**Edc3 – Enhancer of mRNA-decapping protein 3, Drosophila melanogaster**

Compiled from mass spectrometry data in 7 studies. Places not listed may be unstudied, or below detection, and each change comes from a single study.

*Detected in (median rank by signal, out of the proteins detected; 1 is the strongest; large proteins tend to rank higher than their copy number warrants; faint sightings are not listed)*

- prepupa | no. 2000 of 6900 (1 study)
- embryo | no. 1000 of 1600 (1 study)
- head | no. 2600 of 5500 (2 studies, 840 to 4400)
- S2R+ cells | no. 2600 of 4200 (1 study)
- larva | no. 2900 of 5000 (1 study)

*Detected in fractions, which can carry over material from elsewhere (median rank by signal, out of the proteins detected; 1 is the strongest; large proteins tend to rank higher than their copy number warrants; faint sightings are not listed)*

- embryo, nucleus | no. 560 of 3600 (1 study)

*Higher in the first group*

- P. entomophila infection (6 h) vs uninfected — dissected guts of adult male Drosophila melanogaster — 1.9-fold (n=5)
- P. entomophila infection (16 h) vs uninfected — dissected guts of adult male Drosophila melanogaster — 2.3-fold (n=5)
- P. entomophila infection (16 h) vs uninfected — dissected guts of adult female Drosophila melanogaster — 2.5-fold (n=5)
- Fl(2)d knockdown vs lacZ control knockdown — Drosophila S2R+ cells — 1.7-fold (n=4)
- Virilizer knockdown vs lacZ control knockdown — Drosophila S2R+ cells — 1.6-fold (n=4)